**PDLIM7 PDZ and LIM domain 7 (enigma), Equus caballus**

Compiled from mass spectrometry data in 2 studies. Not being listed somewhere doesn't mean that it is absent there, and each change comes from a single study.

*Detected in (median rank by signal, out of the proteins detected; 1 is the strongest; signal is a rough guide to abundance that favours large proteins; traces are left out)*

dental pulp — rank 280 of 880 (1 study)
left atrium — rank 2700 of 4500 (1 study)
right ventricle — rank 2900 of 4600 (1 study)
right atrium — rank 2900 of 4800 (1 study)